# PME2 (Pectinesterase 2) in Arabidopsis thaliana

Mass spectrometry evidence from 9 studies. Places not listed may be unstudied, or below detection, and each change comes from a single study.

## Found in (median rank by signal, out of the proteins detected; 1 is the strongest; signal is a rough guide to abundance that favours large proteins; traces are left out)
  root; rank 940 of 5700 (6 studies, 360 to 3700)
  cell suspension culture; rank 2000 of 4800 (1 study)
  seedling; rank 2600 of 5400 (3 studies, 2400 to 4200)

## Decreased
  proUBQ10::sfGFP-MfnG (OMY-producing) vs wild type [roots of 14-day-old Arabidopsis thaliana seedlings grown on MS Gelzan plates]: 2.1x (n=3)
  72 h white light vs 0 h (etiolated) [whole seedlings of Arabidopsis thaliana Col-0 grown 3 days in the dark]: 2.9x (n=3)
  96 h white light vs 0 h (etiolated) [whole seedlings of Arabidopsis thaliana Col-0 grown 3 days in the dark]: 3.6x (n=3)